**XKR6 XK-related protein 6, Homo sapiens**

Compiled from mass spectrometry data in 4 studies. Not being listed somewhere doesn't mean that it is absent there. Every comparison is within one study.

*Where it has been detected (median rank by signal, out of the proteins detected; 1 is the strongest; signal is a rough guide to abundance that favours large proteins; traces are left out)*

- temporal cortex: no. 3500 of 5300 (1 study)
- white matter: no. 4300 of 6900 (1 study)

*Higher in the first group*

- day 1 vs day 0 of neuronal differentiation [H9 human embryonic stem cells differentiating into induced neurons by NGN2 induction]: 1.5-fold (n=2)
- day 2 vs day 0 of neuronal differentiation [H9 human embryonic stem cells differentiating into induced neurons by NGN2 induction]: 2.6-fold (n=2)
- day 4 vs day 0 of neuronal differentiation [H9 human embryonic stem cells differentiating into induced neurons by NGN2 induction]: 2.7-fold (n=2)
- day 6 vs day 0 of neuronal differentiation [H9 human embryonic stem cells differentiating into induced neurons by NGN2 induction]: 2.8-fold (n=2); this study has 3 more such comparisons
- day 7 of neuronal induction vs undifferentiated iPSCs [human iPSC-derived cells carrying doxycycline-inducible NGN2, cultured feeder-free]: quantified only in Day 7 neurons (n=3)
- day 14 of neuronal induction vs undifferentiated iPSCs [human iPSC-derived cells carrying doxycycline-inducible NGN2, cultured feeder-free]: quantified only in Day 14 neurons (n=3)